**Negative-mode LC-MS metabolite profile of colloform stromatolite-forming mats, Hamelin Pool**

Colloform microbial mats build stromatolites in hypersaline Hamelin Pool, Shark Bay, Western Australia. Mat pieces were cut in the field and stored in RNAlater. Extracts were analysed by reversed-phase Orbitrap LC-MS in negative ionisation mode, which favours acidic compounds such as organic acids and sugar acids.

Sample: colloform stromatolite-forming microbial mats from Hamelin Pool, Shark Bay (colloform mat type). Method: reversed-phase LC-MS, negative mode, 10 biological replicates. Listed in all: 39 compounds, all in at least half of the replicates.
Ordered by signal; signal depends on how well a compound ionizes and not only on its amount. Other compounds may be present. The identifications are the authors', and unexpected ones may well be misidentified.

1. Glucose or Fructose
2. Gluconic acid or Gulonolactone
3. Disaccharide
4. Succinic acid
5. Glutamic acid
6. Xanthine
7. Malic acid
8. 3-Hydroxydecanoic acid
9. Lactic acid
10. N-Acetylserotonin
11. Pyroglutamic acid
12. Aspartic acid
13. Glucuronic acid or Glucuronolactone or Galacturonic acid
14. Glyceric acid
15. Ethylmalonic acid
16. Uridine
17. 3-Methyladipic acid
18. Hypoxanthine
19. N-Acetylmannosamine
20. N-Acetylleucine
21. Adenine
22. Guanine
23. Hexose
24. Uric acid
25. N-Methylglutamic acid
26. Inosine
27. Guanosine
28. Cysteinesulfinic acid
29. Pentose
30. Sulfoacetaldehyde
31. N-Acetylglutamic acid
32. 4-Hydroxybenzaldehyde
33. 6-Hydroxycaproic acid
34. Deoxyuridine
35. Tyrosine
36. 3-(2-Hydroxyphenyl)propanoic acid
37. Anthranilic acid
38. 2,4-Dihydroxypteridine
39. 3-Aminosalicylic acid

Glucose or fructose, gluconic acid and a disaccharide are prominent, consistent with carbohydrate-rich mats. TCA-cycle acids such as succinic and malic acid and glutamic acid are also abundant. Samples were held in a salt-based preservative, so some signals may include reagent background.